vps901, Vacuolar protein sorting-associated protein vps901, Schizosaccharomyces pombe [O74396]

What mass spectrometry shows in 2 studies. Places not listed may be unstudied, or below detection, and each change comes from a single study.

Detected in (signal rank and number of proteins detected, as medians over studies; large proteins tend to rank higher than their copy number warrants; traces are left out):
- cultured cells	#1500 of 2300 (1 study)

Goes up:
- Schizosaccharomyces pombe whole-cell lysates | phosphate-free medium for 8 h vs before starvation | 1.4x
- Schizosaccharomyces pombe whole-cell lysates | phosphate-free medium for 12 h vs before starvation | 1.4x
- Schizosaccharomyces pombe whole-cell lysates | phosphate-free medium for 24 h vs before starvation | 1.3x